Major urinary protein 2 (Mup2), Mus musculus

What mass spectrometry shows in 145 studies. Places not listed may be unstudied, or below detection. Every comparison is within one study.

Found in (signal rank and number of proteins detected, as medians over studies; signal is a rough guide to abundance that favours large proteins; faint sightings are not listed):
* urine | no. 3 of 500 (8 studies, middle half 1 to 7)
* urinary catheter (Mus musculus with Enterococcus faecalis) | no. 6 of 140 (1 study)
* intestinal juice | no. 69 of 360 (1 study)
* bronchoalveolar lavage fluid | no. 160 of 1900 (2 studies, 120 to 200)
* hepatocytes | no. 330 of 5800 (2 studies, 76 to 580)
* ascites | no. 200 of 1500 (2 studies)
* liver | no. 360 of 4500 (53 studies, middle half 160 to 760)
* prostate | no. 320 of 3100 (2 studies, 250 to 380)
* adipose tissue | no. 470 of 6500 (1 study)
* blood plasma | no. 140 of 470 (12 studies, middle half 130 to 230)
* blood serum | no. 130 of 350 (7 studies, 38 to 520)
* cerebrospinal fluid | no. 210 of 710 (5 studies, 120 to 380)
* flexor digitorum brevis muscle | no. 350 of 1700 (1 study)
* blood plasma (Mus musculus with Candida albicans) | no. 190 of 450 (1 study)
* primary hepatocytes | no. 720 of 4900 (2 studies, 190 to 1300)
* extensor digitorum longus muscle | no. 440 of 1600 (1 study)
* diaphragm | no. 1100 of 6100 (1 study)
* kidney | no. 1300 of 5900 (9 studies, middle half 980 to 1400)
* kidney tubules | no. 1300 of 6100 (2 studies, 230 to 2500)
* paw skin | no. 1500 of 6900 (2 studies, 1000 to 2000)
* sciatic nerve | no. 1600 of 6700 (4 studies, 810 to 2700)
* astrocytes | no. 1500 of 6200 (1 study)
* heart infarct border zone | no. 1100 of 2900 (1 study)
* neuroblastoma tumor | no. 1900 of 8200 (2 studies, 670 to 3100)
* epididymal white adipose tissue | no. 1700 of 5900 (2 studies, 740 to 2600)
* subcutaneous white adipose tissue | no. 1700 of 6100 (3 studies, 1600 to 3700)
* soleus muscle | no. 1100 of 2400 (3 studies, 410 to 1100)
* brown adipose tissue | no. 1800 of 4700 (4 studies, 1000 to 2400)
* forepaw | no. 1900 of 3500 (1 study)
* heart | no. 2300 of 4700 (7 studies, 1600 to 4400)
* rectus femoris muscle | no. 1800 of 2700 (1 study)
* colon | no. 2400 of 3900 (3 studies, 1900 to 3200)
* skeletal muscle | no. 2700 of 4600 (1 study)
* aorta | no. 2800 of 4800 (1 study)
* glomerulus | no. 3300 of 6300 (1 study)
* testis | no. 3100 of 5200 (1 study)
* dorsal root ganglion | no. 4100 of 8800 (2 studies, 2200 to 6100)
* heart left ventricle | no. 2900 of 4200 (1 study)
* hippocampus | no. 4000 of 6700 (1 study)
* microglia | no. 4000 of 6000 (1 study)
* intestine | no. 4100 of 6200 (2 studies, 2900 to 5300)
* stomach | no. 4700 of 7700 (1 study)
* kidney glomerulus | no. 6100 of 8800 (1 study)

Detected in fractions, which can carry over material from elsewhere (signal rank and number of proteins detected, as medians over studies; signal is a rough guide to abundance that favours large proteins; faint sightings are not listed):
* liver, cytoplasm | no. 92 of 6600 (1 study)
* liver, mitochondria | no. 150 of 2200 (3 studies, 130 to 200)
* primary hepatocytes, culture medium | no. 180 of 2900 (1 study)
* hepatocytes, culture medium | no. 130 of 1400 (1 study)
* feces, extracellular proteins (Mus musculus with microbial community) | no. 77 of 370 (1 study)
* liver, membranes | no. 330 of 3500 (1 study)
* primary hepatocytes, insoluble fraction | no. 300 of 2200 (1 study)
* liver, nuclear extract | no. 1000 of 6500 (1 study)
* kidney, nuclear extract | no. 1800 of 7200 (1 study)

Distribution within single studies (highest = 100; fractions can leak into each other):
* liver 100, skeletal muscle 17, kidney 16, heart 13, down to cerebellum 9
* liver 100, kidney 75, bone marrow 24, subcutaneous white adipose tissue 24
* paw skin 100, dorsal root ganglion 31, sciatic nerve 26, dorsal spinal cord 4

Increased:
* blood plasma of C57BL/6J wild-type mice | Candida albicans infection vs naive, in wild-type mice | 4.5× (n=6)
* blood plasma of 8-week-old C57BL/6J wild-type mice | yeast infection (72 h) vs naive, in wild-type mice | 4.5× (n=6)
* kidney of mice with hepatocyte-specific Uox deletion and control mice | liver-specific Uox knockout vs control | 5.3× (n=6)
* liver of male C57BL/6 mice | NPLC0393 vs no NPLC0393, both with CCl4 | 4.4× (n=3)
* liver of C57BL/6J mice | 4 weeks vs 1 week of age | quantified only in 4 weeks (n=10)
* liver of male C57BL/6J mice | cold (5 °C) vs thermoneutral (30 °C), 3 weeks | 2.6× (n=8)
* cytoplasmic fraction of livers from 3-month-old C57BL/6 mice | p62 S351A knock-in vs p62 wild type, both with hepatocyte Atg7 knockout | 45×
* cytoplasmic fraction of livers from 3-month-old C57BL/6 mice | p62 T352A knock-in vs p62 wild type, both with hepatocyte Atg7 knockout | 52×
* subcutaneous white adipose tissue of male C57BL/6J mice | cold (5 °C) vs thermoneutral (30 °C), 3 weeks | 3.6× (n=5)

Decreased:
* blood plasma of male C57BL/6J mice | high-fat diet vs chow diet, both without exercise | 2.4× (n=11)
* blood plasma of TCRα-deficient mice | Candida albicans infection vs naive, in TCRα-deficient mice | 1.5× (n=6)
* blood plasma of 8-week-old TCRα-knockout mice | yeast infection (72 h) vs naive, in TCRα-knockout mice | 1.5× (n=6)
* serum of adult male DBA/2 mice | malaria-associated ARDS at 7 days post-infection vs uninfected control | 10× (n=4)
* serum of adult male DBA/2 mice | malaria-associated ARDS at 9 days post-infection vs uninfected control | 69× (n=4)
* TCA/acetone-precipitated serum of adult male DBA/2 mice | malaria-associated ARDS at 7 days post-infection vs uninfected control | 28× (n=4)
* TCA/acetone-precipitated serum of adult male DBA/2 mice | malaria-associated ARDS at 9 days post-infection vs uninfected control | 40× (n=4)
* blood serum of adult male C57BL/6JCrl mice | adenine-induced chronic kidney disease vs control diet, both vehicle-treated | 2.6× (n=5)
* epididymal visceral white adipose tissue of mice | 4 weeks high-fat diet then 4 weeks chow vs 8 weeks regular chow | 3.6× (n=5)
* primary hepatocytes isolated from mouse liver, cultured | Lrrc58 siRNA B vs scramble siRNA | 1.4× (n=5)
* kidney of 21-month-old male C57BL/6J mice | young plasma sEV injection vs PBS injection | 1.5× (n=4)
* kidney of adult male C57Bl6 mice | 30% caloric restriction vs ad libitum feeding, both with vehicle | 2.4× (n=5)
* mitochondria isolated from liver of adult C3H/HeJ mice | DEN-induced tumor vs saline-treated liver | 5.6× (n=8)
* mitochondria isolated from liver of adult C3H/HeJ mice | DEN-induced tumor vs nontumor tissue of DEN-treated mice | 4.3× (n=9)
* liver of C57BL/6N-background mice | Apc/Smad4 intestinal cancer cachexia vs wild-type littermates, females | 9× (n=2)
* liver of C57BL/6N-background mice | Apc/Smad4 intestinal cancer cachexia vs wild-type littermates, males | 7.4× (n=2)
* liver of BALB/c nude mice | SEKI melanoma xenograft cachexia vs tumour-free controls, females | 2.8× (n=2)
* liver of BALB/c nude mice | SEKI melanoma xenograft cachexia vs tumour-free controls, males | 3.5× (n=2)
* liver of male C57BL/6 mice | CCl4 vs olive oil control | 14× (n=3)
* liver of adult C57BL/6 mice | NRF1 knockout vs control | 2.6× (n=12)
* liver tissue of adult male C57BL/6N mice on a chow diet | IMT vs vehicle, both on a chow diet | 2.3× (n=3)
* ultrapure mitochondria isolated from liver of adult male C57BL/6N mice on a high-fat diet vs ultrapure mitochondria isolated from liver of adult male C57BL/6N mice on a chow diet | high-fat diet vs chow diet, both vehicle-treated | 1.8× (n=3)
* liver of mice | advanced NASH (fibrotic) vs normal | 3.8× (n=8)
* cytoplasmic fraction of livers from 3-month-old C57BL/6 mice | hepatocyte-specific Atg7 knockout vs control | 67×
* liver of adult male CD2F1 mice | C26 tumour-bearing cachexia vs PBS control, both vehicle-treated | 2× (n=4)
* liver of mice | long-acting glucagon analogue vs vehicle, chow diet | 4.5× (n=4)
* liver of mice | high-fat diet vs normal chow diet | 1.8× (n=8)
* urine of mice | 4 weeks of hormone pellet vs before treatment | 2.4× (n=8)

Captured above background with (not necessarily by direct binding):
* anti-PROX1 and control IgG chromatin pull-downs from crosslinked nuclear extracts of liver of adult C57BL/6N mice | PROX1 pull-down vs control IgG | quantified only in PROX1 (n=4)

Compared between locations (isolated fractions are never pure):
* Mus musculus | dorsal spinal cord vs dorsal root ganglia | 6.7× lower (n=6)
* Mus musculus nuclear extract | kidney vs liver, ZT4 | 2.1× lower (n=3)
* Mus musculus nuclear extract | kidney vs liver, ZT7 | 5.1× lower (n=3)
* Mus musculus nuclear extract | kidney vs liver, ZT10 | 4.3× lower (n=3)
* Mus musculus | liver vs kidney | 6.1× higher (n=4)
* Mus musculus nuclear extract | lung vs liver, ZT7 | quantified only in Liver ZT7 (n=3)